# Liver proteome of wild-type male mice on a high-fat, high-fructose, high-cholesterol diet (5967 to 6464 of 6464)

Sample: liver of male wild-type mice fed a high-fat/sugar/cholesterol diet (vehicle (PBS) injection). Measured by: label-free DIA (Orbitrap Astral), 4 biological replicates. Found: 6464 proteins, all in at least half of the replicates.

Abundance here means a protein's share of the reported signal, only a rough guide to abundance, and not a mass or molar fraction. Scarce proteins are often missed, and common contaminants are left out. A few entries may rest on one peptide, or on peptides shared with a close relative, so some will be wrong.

symbol	protein name	amount (ppm)
Shb	SH2 domain-containing adapter protein B	1.9
Q99KU6	Bombesin receptor-activated protein C6orf89 homolog	1.9
Rap2a	Ras-related protein Rap-2a	1.9
Sfswap	Splicing factor, suppressor of white-apricot homolog	1.9
Tmem30b	Cell cycle control protein 50B	1.9
Tiam2	Rho guanine nucleotide exchange factor TIAM2	1.9
Armc6	Armadillo repeat-containing protein 6	1.9
Slco1a4	Solute carrier organic anion transporter family member 1A4	1.9
Yipf6	Protein YIPF6	1.9
Smg7	Nonsense-mediated mRNA decay factor SMG7	1.9
Znf22	Zinc finger protein 22	1.9
Ppp1r18	Phostensin	1.9
Secisbp2	Selenocysteine insertion sequence-binding protein 2	1.9
Dhx8	ATP-dependent RNA helicase DHX8	1.9
Dnajb14	DnaJ homolog subfamily B member 14	1.9
Rprd1a	Regulation of nuclear pre-mRNA domain-containing protein 1A	1.9
Cwc27	Spliceosome-associated protein CWC27 homolog	1.9
F830016B08Rik	Interferon-gamma-inducible GTPase Ifgga4 protein	1.9
Tor2a	Torsin-2A	1.9
Acbd6	Acyl-CoA-binding domain-containing protein 6	1.9
Ptcd1	Pentatricopeptide repeat-containing protein 1, mitochondrial	1.9
Fmod	Fibromodulin	1.9
Mier1	Mesoderm induction early response protein 1	1.9
Ppp6r2	Serine/threonine-protein phosphatase 6 regulatory subunit 2	1.9
Clps	Colipase	1.9
Nipbl	Nipped-B-like protein	1.9
P01675	Ig kappa chain V-VI region XRPC 44	1.9
Prp4k	Serine/threonine-protein kinase PRP4 homolog	1.9
Ythdc2	3'-5' RNA helicase YTHDC2	1.9
Dmxl1	DmX-like protein 1	1.9
Fam20b	Glycosaminoglycan xylosylkinase	1.9
R3hdm2	R3H domain-containing protein 2	1.8
Angel2	Protein angel homolog 2	1.8
Nosip	Nitric oxide synthase-interacting protein	1.8
Erbb3	Receptor tyrosine-protein kinase erbB-3	1.8
Mars2	Methionine--tRNA ligase, mitochondrial	1.8
Ccpg1	Cell cycle progression protein 1	1.8
Eral1	GTPase Era, mitochondrial	1.8
Gbp3	Guanylate-binding protein 3	1.8
Txnl4b	Thioredoxin-like protein 4B	1.8
Irf5	Interferon regulatory factor 5	1.8
Utp3	Something about silencing protein 10	1.8
Nek6	Serine/threonine-protein kinase Nek6	1.8
Tfe3	Transcription factor E3	1.8
Atp6v0a2	V-type proton ATPase 116 kDa subunit a 2	1.8
Tut1	Speckle targeted PIP5K1A-regulated poly(A) polymerase	1.8
Nudt18	8-oxo-dGDP phosphatase NUDT18	1.8
Med10	Mediator of RNA polymerase II transcription subunit 10	1.8
Tmem102	Transmembrane protein 102	1.8
Pld1	Phospholipase D1	1.8
Gng2	Guanine nucleotide-binding protein G(I)/G(S)/G(O) subunit gamma-2	1.8
Cldnd1	Claudin domain-containing protein 1	1.8
Nvl	Nuclear valosin-containing protein-like	1.8
Dennd4a	DENN domain containing 4A	1.8
Lurap1l	Leucine rich adaptor protein 1-like	1.8
Fabp3	Fatty acid-binding protein, heart	1.8
Lilrb4a	Leukocyte immunoglobulin-like receptor subfamily B member 4A	1.8
Ppp4r3b	Serine/threonine-protein phosphatase 4 regulatory subunit 3B	1.8
Mettl15	12S rRNA N(4)-cytidine methyltransferase METTL15	1.8
Cd180	CD180 antigen	1.8
Dnm3	Dynamin-3	1.8
Tmem97	Sigma intracellular receptor 2	1.8
Bysl	Bystin	1.8
Znf281	Zinc finger protein 281	1.8
Wdr55	WD repeat-containing protein 55	1.8
Ncaph	Condensin complex subunit 2	1.8
Eef2k	Eukaryotic elongation factor 2 kinase	1.8
Rbm7	RNA-binding protein 7	1.8
Ythdc1	YTH domain-containing protein 1	1.8
Rabl3	Rab-like protein 3	1.8
Homer1	Homer protein homolog 1	1.8
Ccm2	Cerebral cavernous malformations protein 2 homolog	1.8
Rab31	Ras-related protein Rab-31	1.8
Cyb561d2	Transmembrane reductase CYB561D2	1.8
Tuba8	Tubulin alpha-8 chain	1.8
Tango6	Transport and Golgi organization protein 6 homolog	1.8
Gtf3c1	General transcription factor 3C polypeptide 1	1.8
Ripk2	Receptor-interacting serine/threonine-protein kinase 2	1.8
Iqsec1	IQ motif and SEC7 domain-containing protein 1	1.8
Nop9	Nucleolar protein 9	1.8
Rpain	RPA-interacting protein	1.8
Phlda1	Pleckstrin homology-like domain family A member 1	1.8
Acsm2	Acyl-coenzyme A synthetase ACSM2, mitochondrial	1.8
Gemin2	Gem-associated protein 2	1.8
Sft2d2	Vesicle transport protein SFT2B	1.7
Cela3b	Chymotrypsin-like elastase family member 3B	1.7
Itga6	Integrin alpha-6	1.7
Traf6	TNF receptor-associated factor 6	1.7
Tasor	Protein TASOR	1.7
Moxd1	DBH-like monooxygenase protein 1	1.7
Rfc1	Replication factor C subunit 1	1.7
Gnl3	Guanine nucleotide-binding protein-like 3	1.7
Lrrc8a	Volume-regulated anion channel subunit LRRC8A	1.7
Lztr1	Leucine-zipper-like transcriptional regulator 1	1.7
Setd7	Histone-lysine N-methyltransferase SETD7	1.7
Stk11	Serine/threonine-protein kinase STK11	1.7
Slc9a9	Sodium/hydrogen exchanger 9	1.7
Snx14	Sorting nexin-14	1.7
P01662	Ig kappa chain V-III region ABPC 22/PC 9245	1.7
Add2	Beta-adducin	1.7
Exog	Nuclease EXOG, mitochondrial	1.7
Nol7	U3 small nucleolar RNA-associated protein NOL7	1.7
Nop14	Nucleolar protein 14	1.7
Gramd2b	GRAM domain-containing protein 2B	1.7
Slc30a5	Proton-coupled zinc antiporter SLC30A5	1.7
Mcm4	DNA replication licensing factor MCM4	1.7
Znf330	Zinc finger protein 330	1.7
Slc2a1	Solute carrier family 2, facilitated glucose transporter member 1	1.7
Src	Proto-oncogene tyrosine-protein kinase Src	1.7
Spg11	Spatacsin	1.7
Them6	Protein THEM6	1.7
Mrc2	C-type mannose receptor 2	1.7
H2-DMb1	Class II histocompatibility antigen, M beta 1 chain	1.7
Exd2	Exonuclease 3'-5' domain-containing protein 2	1.7
Ppm1l	Protein phosphatase 1L	1.7
Itgax	Integrin alpha-X	1.6
Inpp4a	Inositol polyphosphate-4-phosphatase type I A	1.6
Rcor1	REST corepressor 1	1.6
Trnau1ap	tRNA selenocysteine 1-associated protein 1	1.6
Srebf1	Sterol regulatory element-binding protein 1	1.6
Lama4	Laminin subunit alpha-4	1.6
Dnaaf10	Dynein axonemal assembly factor 10	1.6
Ipo11	Importin-11	1.6
Ddx18	ATP-dependent RNA helicase DDX18	1.6
Chn2	Beta-chimaerin	1.6
Exoc3l2	Exocyst complex component 3-like 2	1.6
Rexo4	RNA exonuclease 4	1.6
Tmem62	Transmembrane protein 62	1.6
Znf512	Zinc finger protein 512	1.6
Ncoa3	Nuclear receptor coactivator 3	1.6
Ubr7	Putative E3 ubiquitin-protein ligase UBR7	1.6
Scap	Sterol regulatory element-binding protein cleavage-activating protein	1.6
Slfn5	Schlafen family member 5	1.6
Brat1	Integrator complex assembly factor BRAT1	1.6
Tbl1x	F-box-like/WD repeat-containing protein TBL1X	1.6
Clic5	Chloride intracellular channel protein 5	1.6
Gpr107	Protein GPR107	1.6
Bltp3a	Bridge-like lipid transfer protein family member 3A	1.6
Ubr5	E3 ubiquitin-protein ligase UBR5	1.6
Mcc	Mutated in colorectal cancers	1.6
Dhx38	Pre-mRNA-splicing factor ATP-dependent RNA helicase PRP16	1.6
Abhd2	Monoacylglycerol lipase ABHD2	1.6
Shroom3	Protein Shroom3	1.6
Kif3b	Kinesin-like protein KIF3B	1.6
Ifi207	Interferon activated gene 207	1.6
Inhbc	Inhibin beta C chain	1.6
Atp2a1	Sarcoplasmic/endoplasmic reticulum calcium ATPase 1	1.6
Cel	Bile salt-activated lipase	1.6
Mpp7	MAGUK p55 subfamily member 7	1.6
Septin6	Septin-6	1.5
Igkv4-53	Immunoglobulin kappa variable 4-53	1.5
Dgkz	Diacylglycerol kinase zeta	1.5
Filip1l	Filamin A-interacting protein 1-like	1.5
Fgd2	FYVE, RhoGEF and PH domain-containing protein 2	1.5
Nes	Nestin	1.5
Myo19	Unconventional myosin-XIX	1.5
Pptc7	Protein phosphatase PTC7 homolog	1.5
H2-Aa	H-2 class II histocompatibility antigen, A-K alpha chain	1.5
Rsrc2	Arginine/serine-rich coiled-coil protein 2	1.5
Zer1	Protein zer-1 homolog	1.5
Ikbip	Inhibitor of nuclear factor kappa-B kinase-interacting protein	1.5
Saa2	Serum amyloid A-2 protein	1.5
Gid8	Glucose-induced degradation protein 8 homolog	1.5
Peak1	Inactive tyrosine-protein kinase PEAK1	1.5
Ap4e1	AP-4 complex subunit epsilon-1	1.5
Zfyve16	Zinc finger FYVE domain-containing protein 16	1.5
Utp4	U3 small nucleolar RNA-associated protein 4 homolog	1.5
Chlsn	Cholesin	1.5
Ddx51	ATP-dependent RNA helicase DDX51	1.5
Atrn	Attractin	1.5
Paxx	Protein PAXX	1.5
Arrb2	Beta-arrestin-2	1.5
Cd14	Monocyte differentiation antigen CD14	1.5
Rap2b	Ras-related protein Rap-2b	1.5
Rbm43	RNA-binding protein 43	1.5
Zfand5	AN1-type zinc finger protein 5	1.5
Pxdc1	PX domain-containing protein 1	1.5
Clk3	Dual specificity protein kinase CLK3	1.5
Rspry1	RING finger and SPRY domain-containing protein 1	1.5
Taf4	TATA-box binding protein associated factor 4	1.5
Esf1	ESF1 homolog	1.5
Telo2	Telomere length regulation protein TEL2 homolog	1.5
Foxo3	Forkhead box protein O3	1.5
Pgm2l1	Glucose 1,6-bisphosphate synthase	1.5
Myo5a	Unconventional myosin-Va	1.5
Itga9	Integrin alpha-9	1.5
Ankrd49	Ankyrin repeat domain-containing protein 49	1.5
Cacna2d1	Voltage-dependent calcium channel subunit alpha-2/delta-1	1.5
Pde6d	Retinal rod rhodopsin-sensitive cGMP 3',5'-cyclic phosphodiesterase subunit delta	1.4
Fndc3b	Fibronectin type III domain-containing protein 3B	1.4
Cttnbp2nl	CTTNBP2 N-terminal-like protein	1.4
Gjb2	Gap junction beta-2 protein	1.4
Homer2	Homer protein homolog 2	1.4
Tma16	Translation machinery-associated protein 16	1.4
Itgb1bp1	Integrin beta-1-binding protein 1	1.4
Tfcp2	Alpha-globin transcription factor CP2	1.4
Nol9	Polynucleotide 5'-hydroxyl-kinase NOL9	1.4
Plcd1	1-phosphatidylinositol 4,5-bisphosphate phosphodiesterase delta-1	1.4
Ankrd44	Serine/threonine-protein phosphatase 6 regulatory ankyrin repeat subunit B	1.4
Trmt1l	tRNA (guanine(27)-N(2))-dimethyltransferase	1.4
Skap2	Src kinase-associated phosphoprotein 2	1.4
Rpl7l1	Large ribosomal subunit protein uL30-like 1	1.4
Ighv5-12	Ig heavy chain V region 5-84	1.4
Nsun6	tRNA (cytosine(72)-C(5))-methyltransferase NSUN6	1.4
Mtfmt	Methionyl-tRNA formyltransferase, mitochondrial	1.4
Llgl1	Lethal(2) giant larvae protein homolog 1	1.4
Ferry3	FERRY endosomal RAB5 effector complex subunit 3	1.4
Nudt6	Nucleoside diphosphate-linked moiety X motif 6	1.4
Ints7	Integrator complex subunit 7	1.4
Cwc25	Pre-mRNA-splicing factor CWC25 homolog	1.4
Tbxas1	Thromboxane-A synthase	1.4
Osbpl2	Oxysterol-binding protein-related protein 2	1.4
Ttc5	Tetratricopeptide repeat protein 5	1.4
Ncoa6	Nuclear receptor coactivator 6	1.4
Tent4b	Terminal nucleotidyltransferase 4B	1.4
Pus7l	Pseudouridylate synthase PUS7L	1.4
Nckipsd	NCK-interacting protein with SH3 domain	1.4
Serpina7	Thyroxine-binding globulin	1.4
Polr2m	DNA-directed RNA polymerase II subunit GRINL1A	1.4
Mcm6	DNA replication licensing factor MCM6	1.4
Jund	Transcription factor JunD	1.4
Lmbrd2	G-protein coupled receptor-associated protein LMBRD2	1.4
Sh3pxd2a	SH3 and PX domain-containing protein 2A	1.4
Prnp	Major prion protein	1.4
Cib1	Calcium and integrin-binding protein 1	1.4
Rasal2	RAS protein activator like 2	1.4
Cnnm3	Metal transporter CNNM3	1.4
Habp2	Factor VII-activating protease	1.4
Abtb2	Ankyrin repeat and BTB/POZ domain-containing protein 2	1.4
Tax1bp1	Tax1-binding protein 1 homolog	1.3
Gtf2h4	General transcription factor IIH subunit 4	1.3
Traf2	TNF receptor-associated factor 2	1.3
Clcn7	H(+)/Cl(-) exchange transporter 7	1.3
Arhgap4	Rho GTPase activating protein 4	1.3
Rrp36	Ribosomal RNA processing protein 36 homolog	1.3
S100g	Protein S100-G	1.3
Pfkp	ATP-dependent 6-phosphofructokinase, platelet type	1.3
Pdss2	All trans-polyprenyl-diphosphate synthase PDSS2	1.3
Myh2	Myosin-2	1.3
Gbp1	Guanylate-binding protein 1	1.3
Mindy2	Ubiquitin carboxyl-terminal hydrolase MINDY-2	1.3
Wdr83os	PAT complex subunit Asterix	1.3
Mknk1	MAP kinase-interacting serine/threonine-protein kinase 1	1.3
Gtf2h3	General transcription factor IIH subunit 3	1.3
Znf219	Zinc finger protein 219	1.3
Cetn3	Centrin-3	1.3
Lzts3	Leucine zipper putative tumor suppressor 3	1.3
Ccdc186	Coiled-coil domain-containing protein 186	1.3
Cebpz	CCAAT/enhancer-binding protein zeta	1.3
Rftn1	Raftlin	1.3
Mst1	Hepatocyte growth factor-like protein	1.3
Gp1bb	Platelet glycoprotein Ib beta chain	1.3
Fkbp10	Peptidyl-prolyl cis-trans isomerase FKBP10	1.3
Fam76b	Protein FAM76B	1.3
Gimd1	GTPase IMAP family member GIMD1	1.3
Stra6l	Stimulated by retinoic acid gene 6 protein-like	1.3
Mettl2	tRNA N(3)-cytidine methyltransferase METTL2	1.3
Ube2j2	Ubiquitin-conjugating enzyme E2 J2	1.3
Arhgef5	Rho guanine nucleotide exchange factor 5	1.3
Pip5k1c	Phosphatidylinositol 4-phosphate 5-kinase type-1 gamma	1.3
Ndufaf8	NADH dehydrogenase [ubiquinone] 1 alpha subcomplex assembly factor 8	1.3
Dennd1b	DENN domain-containing protein 1B	1.3
Dhrs9	Dehydrogenase/reductase SDR family member 9	1.3
Wdsub1	WD repeat, SAM and U-box domain-containing protein 1	1.3
Pla2g4a	Cytosolic phospholipase A2	1.3
Morc3	MORC family CW-type zinc finger protein 3	1.3
Igsf6	Immunoglobulin superfamily member 6	1.3
Orai1	Calcium release-activated calcium channel protein 1	1.3
Herc6	E3 ISG15--protein ligase Herc6	1.2
Glrx2	Glutaredoxin-2, mitochondrial	1.2
Smg8	Nonsense-mediated mRNA decay factor SMG8	1.2
Rbm19	Probable RNA-binding protein 19	1.2
Lrrc8c	Volume-regulated anion channel subunit LRRC8C	1.2
Smad5	Mothers against decapentaplegic homolog 5	1.2
Cdk12	Cyclin-dependent kinase 12	1.2
Pdlim2	PDZ and LIM domain protein 2	1.2
Dusp12	Dual specificity protein phosphatase 12	1.2
Ccndbp1	Cyclin-D1-binding protein 1	1.2
Nle1	Notchless protein homolog 1	1.2
Sun1	SUN domain-containing protein 1	1.2
Atxn1	Ataxin-1	1.2
Taf9	Transcription initiation factor TFIID subunit 9	1.2
Gga3	ADP-ribosylation factor-binding protein GGA3	1.2
Mplkip	M-phase-specific PLK1-interacting protein	1.2
Carmil1	F-actin-uncapping protein LRRC16A	1.2
Ldb3	LIM domain-binding protein 3	1.2
Ddx24	ATP-dependent RNA helicase DDX24	1.2
Specc1	Cytospin-B	1.2
Kiaa0513	Uncharacterized protein KIAA0513	1.2
Trim32	E3 ubiquitin-protein ligase TRIM32	1.2
Fcgr1	High affinity immunoglobulin gamma Fc receptor I	1.2
Elane	Neutrophil elastase	1.2
P3h1	Prolyl 3-hydroxylase 1	1.2
Herc1	HECT-type E3 ubiquitin transferase	1.2
Nbeal2	Neurobeachin-like protein 2	1.2
Cenpa	Histone H3-like centromeric protein A	1.2
Dmxl2	DmX-like protein 2	1.2
Dicer1	Endoribonuclease Dicer	1.2
Gimap8	GTPase IMAP family member 8	1.2
Trim33	E3 ubiquitin-protein ligase TRIM33	1.2
Arfrp1	ADP-ribosylation factor-related protein 1	1.2
Kdm1b	Lysine-specific histone demethylase 1B	1.2
Pdlim4	PDZ and LIM domain protein 4	1.2
Fgd6	FYVE, RhoGEF and PH domain-containing protein 6	1.1
Ip6k1	Inositol hexakisphosphate kinase 1	1.1
Wdfy4	WD repeat- and FYVE domain-containing protein 4	1.1
Jmy	Junction-mediating and -regulatory protein	1.1
Tpst1	Protein-tyrosine sulfotransferase 1	1.1
Yae1d1	Yae1 domain containing 1	1.1
Serpine2	Glia-derived nexin	1.1
Ptk7	Inactive tyrosine-protein kinase 7	1.1
Anks4b	Ankyrin repeat and SAM domain-containing protein 4B	1.1
Pold1	DNA polymerase delta catalytic subunit	1.1
Gucy1a2	Guanylate cyclase soluble subunit alpha-2	1.1
Apobr	Apolipoprotein B receptor	1.1
Ace	Angiotensin-converting enzyme	1.1
Lrrc58	Leucine-rich repeat-containing protein 58	1.1
Nr2c2ap	Nuclear receptor 2C2-associated protein	1.1
Utp15	U3 small nucleolar RNA-associated protein 15 homolog	1.1
Dhx57	Putative ATP-dependent RNA helicase DHX57	1.1
Ighv1-74	Ig heavy chain V region 102	1.1
Polr2j	DNA-directed RNA polymerase II subunit RPB11	1.1
Ctcf	Transcriptional repressor CTCF	1.1
Alox12	Polyunsaturated fatty acid lipoxygenase ALOX12	1.1
Btk	Tyrosine-protein kinase BTK	1.1
Rgl2	Ral guanine nucleotide dissociation stimulator-like 2	1.1
Kin	DNA/RNA-binding protein KIN17	1.1
Tifa	TRAF-interacting protein with FHA domain-containing protein A	1.1
Ssna1	Microtubule nucleation factor SSNA1	1.1
Srd5a3	Polyprenal reductase	1.1
Islr	Immunoglobulin superfamily containing leucine-rich repeat protein	1.1
Unk	RING finger protein unkempt homolog	1.1
Znf787	Zinc finger protein 787	1.1
Crygn	Gamma-crystallin N	1.1
Ehbp1	EH domain-binding protein 1	1.1
Sh3bp1	SH3 domain-binding protein 1	1
Tes	Testin	1
Srcap	Snf2-related CREBBP activator protein	1
Cxxc1	CXXC-type zinc finger protein 1	1
Zmynd8	Zinc finger, MYND-type containing 8	1
Pold2	DNA polymerase delta subunit 2	1
Lrch4	Leucine-rich repeat and calponin homology domain-containing protein 4	1
Abcc4	ATP-binding cassette sub-family C member 4	1
Gtf2h2	General transcription factor IIH subunit 2	1
Herc2	E3 ubiquitin-protein ligase HERC2	1
Polr3f	DNA-directed RNA polymerase III subunit RPC6	1
Gnl3l	Guanine nucleotide-binding protein-like 3-like protein	1
Ngrn	Neugrin	1
Cyth1	Cytohesin-1	1
Bend3	BEN domain-containing protein 3	0.99
Igkv13-84	Immunoglobulin kappa chain variable 13-84	0.99
Zfyve27	Protrudin	0.99
Ctsg	Cathepsin G	0.98
Map4k3	Mitogen-activated protein kinase kinase kinase kinase 3	0.98
Micall2	MICAL-like protein 2	0.97
Rsrp1	Arginine/serine-rich protein 1	0.97
Slc37a2	Glucose-6-phosphate exchanger SLC37A2	0.97
Fmnl1	Formin-like protein 1	0.96
Ripor1	Rho family-interacting cell polarization regulator 1	0.96
Clca3a1	Calcium-activated chloride channel regulator 3A-1	0.96
Zftraf1	Zinc finger TRAF-type-containing protein 1	0.95
Mmrn1	Multimerin-1	0.94
Pitpnm2	Membrane-associated phosphatidylinositol transfer protein 2	0.94
Nf1	Neurofibromin	0.94
Krit1	Krev interaction trapped protein 1	0.94
Fam177a1	Protein FAM177A1	0.93
C9orf72	Guanine nucleotide exchange factor C9orf72 homolog	0.92
Mpg	DNA-3-methyladenine glycosylase	0.92
Naa60	N-alpha-acetyltransferase 60	0.92
Vezt	Vezatin	0.91
Cfap410	Cilia- and flagella-associated protein 410	0.91
Rab28	Ras-related protein Rab-28	0.89
Amotl2	Angiomotin-like protein 2	0.89
Zhx1	Zinc fingers and homeoboxes protein 1	0.89
Slc9a6	Sodium/hydrogen exchanger 6	0.89
Spin1	Spindlin-1	0.89
Zeb2	Zinc finger E-box-binding homeobox 2	0.88
Osbpl3	Oxysterol-binding protein-related protein 3	0.87
Calcoco1	Calcium-binding and coiled-coil domain-containing protein 1	0.87
Hyi	Putative hydroxypyruvate isomerase	0.87
Sycn	Syncollin	0.86
Pdk4	[Pyruvate dehydrogenase (acetyl-transferring)] kinase isozyme 4, mitochondrial	0.86
Pcdh12	Protocadherin-12	0.85
Ngdn	Neuroguidin	0.85
Tafazzin	Tafazzin	0.84
Ipo13	Importin-13	0.83
Cdk2	Cyclin-dependent kinase 2	0.82
Mtmr12	Myotubularin-related protein 12	0.82
Pop7	Ribonuclease P protein subunit p20	0.81
Q3UE31	Uncharacterized protein KIAA0930 homolog	0.81
Cep170	Centrosomal protein of 170 kDa	0.81
Serac1	Protein SERAC1	0.81
H2-DMb2	H2-M beta 2	0.8
Med24	Mediator of RNA polymerase II transcription subunit 24	0.8
Clec7a	C-type lectin domain family 7 member A	0.8
Cd93	Complement component C1q receptor	0.79
Kdm2a	Lysine-specific demethylase 2A	0.79
Entr1	Endosome-associated-trafficking regulator 1	0.79
Znf318	Zinc finger protein 318	0.79
Anapc4	Anaphase-promoting complex subunit 4	0.78
Dcaf5	DDB1- and CUL4-associated factor 5	0.77
Mapkap1	Target of rapamycin complex 2 subunit MAPKAP1	0.76
Man2c1	Alpha-mannosidase 2C1	0.76
Tent2	Poly(A) RNA polymerase GLD2	0.75
Smc2	Structural maintenance of chromosomes protein 2	0.75
Macir	Macrophage immunometabolism regulator	0.75
Ift27	Intraflagellar transport protein 27 homolog	0.73
Kidins220	Kinase D-interacting substrate of 220 kDa	0.73
Gtpbp6	Putative GTP-binding protein 6	0.72
Nfatc2ip	NFATC2-interacting protein	0.71
Nckap1l	Nck-associated protein 1-like	0.71
Prap1	Proline-rich acidic protein 1	0.7
Slc25a19	Mitochondrial thiamine pyrophosphate carrier	0.7
Alkbh7	Alpha-ketoglutarate-dependent dioxygenase alkB homolog 7, mitochondrial	0.69
Fut11	GDP-fucose protein O-fucosyltransferase 4	0.68
Polr1f	DNA-directed RNA polymerase I subunit RPA43	0.68
P3h3	Prolyl 3-hydroxylase 3	0.67
Ubxn2a	UBX domain-containing protein 2A	0.67
Rab3a	Ras-related protein Rab-3A	0.66
Rassf6	Ras association domain-containing protein 6	0.65
Asap2	Arf-GAP with SH3 domain, ANK repeat and PH domain-containing protein 2	0.65
Lbh	Protein LBH	0.65
Sema4a	Semaphorin-4A	0.64
Myl11	Myosin regulatory light chain 11	0.64
Ttn	Titin	0.64
Kif13a	Kinesin-like protein KIF13A	0.64
Gas7	Growth arrest-specific protein 7	0.63
Adgrg3	Adhesion G protein-coupled receptor G3	0.63
Snx24	Sorting nexin-24	0.62
Wdr4	tRNA (guanine-N(7)-)-methyltransferase non-catalytic subunit WDR4	0.6
Cyp2c38	Cytochrome P450 2C38	0.6
Txnip	Thioredoxin-interacting protein	0.6
Slc25a47	Solute carrier family 25 member 47	0.6
Ppp1r35	Protein phosphatase 1 regulatory subunit 35	0.6
Aebp1	Adipocyte enhancer-binding protein 1	0.58
Far1	Fatty acyl-CoA reductase 1	0.58
Gpnmb	Transmembrane glycoprotein NMB	0.58
Mrnip	MRN complex-interacting protein	0.57
Tlr3	Toll-like receptor 3	0.57
Tcaf2	TRPM8 channel-associated factor 2	0.57
Champ1	Chromosome alignment-maintaining phosphoprotein 1	0.56
Fbln2	Fibulin-2	0.56
Fhl2	Four and a half LIM domains protein 2	0.55
Ckmt2	Creatine kinase S-type, mitochondrial	0.54
Dhx40	Probable ATP-dependent RNA helicase DHX40	0.54
Rnf169	E3 ubiquitin-protein ligase RNF169	0.54
Dipk1a	Divergent protein kinase domain 1A	0.53
Slc15a3	Solute carrier family 15 member 3	0.52
Lysmd3	LysM and putative peptidoglycan-binding domain-containing protein 3	0.51
Bptf	Bromodomain PHD finger transcription factor	0.51
Pnliprp1	Inactive pancreatic lipase-related protein 1	0.5
Dvl2	Segment polarity protein dishevelled homolog DVL-2	0.49
Sh2d4a	SH2 domain-containing protein 4A	0.48
Klhdc10	Kelch domain-containing protein 10	0.48
Rbl2	Retinoblastoma-like protein 2	0.47
Igkv16-104	Immunoglobulin kappa variable 16-104	0.46
Slc43a2	Large neutral amino acids transporter small subunit 4	0.46
Maff	Transcription factor MafF	0.46
Igfbp1	Insulin-like growth factor-binding protein 1	0.46
H1f10	H1.10 linker histone	0.45
Abr	Active breakpoint cluster region-related protein	0.45
Tec	Tyrosine-protein kinase Tec	0.44
Reg1	Lithostathine-1	0.43
Mef2d	Myocyte-specific enhancer factor 2D	0.43
Zfp36l2	mRNA decay activator protein ZFP36L2	0.41
Sparcl1	SPARC-like protein 1	0.41
Ddx54	ATP-dependent RNA helicase DDX54	0.41
Lyrm9	LYR motif-containing protein 9	0.39
Dmac2	Distal membrane-arm assembly complex protein 2	0.38
Angptl2	Angiopoietin-related protein 2	0.38
Mtmr3	Phosphatidylinositol-3,5-bisphosphate 3-phosphatase MTMR3	0.37
Terf2ip	Telomeric repeat-binding factor 2-interacting protein 1	0.37
Cfap418	Cilia- and flagella-associated protein 418	0.35
Urb1	Nucleolar pre-ribosomal-associated protein 1	0.35
Esrra	Steroid hormone receptor ERR1	0.34
Parvg	Gamma-parvin	0.33
Malt1	Mucosa-associated lymphoid tissue lymphoma translocation protein 1 homolog	0.33
Mybpc2	Myosin-binding protein C, fast-type	0.33
Fam3a	Protein FAM3A	0.32
Robo2	Roundabout homolog 2	0.32
Dmbt1	Scavenger receptor cysteine-rich domain-containing protein DMBT1	0.31
Otub2	Ubiquitin thioesterase OTUB2	0.3
Lama2	Laminin subunit alpha-2	0.3
Tada2b	Transcriptional adapter	0.28
Vcf1	VCP nuclear cofactor family member 1	0.28
Myo1g	Unconventional myosin-Ig	0.27
Mmp9	Matrix metalloproteinase-9	0.26
Cyp2b9	Cytochrome P450 2B9	0.24
Gtf2a1	Transcription initiation factor IIA subunit 1	0.21
Plxnd1	Plexin-D1	0.19
N4bp2	NEDD4-binding protein 2-like 2	0.19
Snx10	Sorting nexin-10	0.17
Tnni2	Troponin I, fast skeletal muscle	0.17
Spink1	Serine protease inhibitor Kazal-type 1	0.16
Gtf2h1	General transcription factor IIH subunit 1	0.13
Llph	Protein LLP homolog	0.12
Albfm1	Albumin superfamily member 1	0.11
Pde5a	cGMP-specific 3',5'-cyclic phosphodiesterase	0.051